== SEPTIN2 – Septin-2, Bos taurus ==

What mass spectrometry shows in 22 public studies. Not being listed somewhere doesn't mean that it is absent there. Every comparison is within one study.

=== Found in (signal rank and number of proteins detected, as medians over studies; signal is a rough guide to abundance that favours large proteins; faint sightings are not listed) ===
- anterior pituitary: #260 of 3800 (1 study)
- endometrial epithelial cells: #220 of 1700 (1 study)
- submandibular gland: #410 of 3100 (1 study)
- arcuate nucleus: #560 of 4300 (1 study)
- soft palate epithelial cells (Bos taurus with Foot-and-mouth disease virus): #450 of 2400 (1 study)
- testis: #600 of 4400 (1 study)
- corpus luteum: #400 of 1700 (1 study)
- granulosa cells: #640 of 4100 (1 study)
- rumen epithelium: #590 of 3000 (1 study)
- cerebral cortex: #410 of 1200 (1 study)
- blastocyst: #620 of 2200 (2 studies, 590 to 640)
- kidney: #960 of 5200 (1 study)
- MDBK cells: #760 of 3100 (1 study)
- MDBK cells (Bos taurus with Caprine alphaherpesvirus 1): #770 of 3100 (1 study)
- peripheral blood lymphocytes: #620 of 1900 (1 study)
- cumulus cells: #830 of 2100 (1 study)
- milk somatic cells: #780 of 1500 (1 study)
- myoblasts: #1400 of 4800 (1 study)

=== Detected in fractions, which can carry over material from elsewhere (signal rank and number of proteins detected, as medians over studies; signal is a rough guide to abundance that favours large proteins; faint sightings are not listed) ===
- ovarian cortex, decellularized extracellular matrix: #62 of 1900 (1 study)
- oviduct, decellularized extracellular matrix: #80 of 2500 (1 study)
- endometrium, decellularized extracellular matrix: #74 of 1900 (1 study)
- ovarian medulla, decellularized extracellular matrix: #98 of 2200 (1 study)
- rod outer segments, membranes: #820 of 2900 (1 study)

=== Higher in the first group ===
- small extracellular vesicles isolated by ultracentrifugation from foetal bovine serum | heat inactivation after EV depletion vs heat inactivation before EV depletion | 1.7x (n=3)
- primary bovine myoblast lines derived from skeletal muscle and expanded in culture | conventional differentiation medium vs undifferentiated myoblasts in myoblast medium | 1.4x (n=2)

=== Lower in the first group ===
- corpus luteum of German Fleckvieh dairy cows | pregnancy month >7 vs month 1-2 | 1.8x (n=8)

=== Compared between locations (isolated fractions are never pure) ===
- insoluble fraction of lens cortex fiber cells from bovine lenses | outer cortex region 1 vs outer cortex region 2 | 2.4x higher (n=4)
- Bos taurus decellularized extracellular matrix | ovarian cortex vs ovarian medulla | 1.8x higher (n=10)